**P0502H06.44-1 3-hydroxyisobutyryl-CoA hydrolase, Oryza sativa**

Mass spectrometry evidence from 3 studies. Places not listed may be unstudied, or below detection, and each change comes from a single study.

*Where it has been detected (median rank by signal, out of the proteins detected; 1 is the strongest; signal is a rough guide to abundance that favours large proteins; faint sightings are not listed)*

leaf: rank 1100 of 7700 (2 studies, 890 to 1200)
cultured cells: rank 720 of 1900 (1 study)
seed: rank 2800 of 6000 (1 study)

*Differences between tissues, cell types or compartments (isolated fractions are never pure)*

seed vs leaf [Oryza sativa]: 3.1x lower (n=3)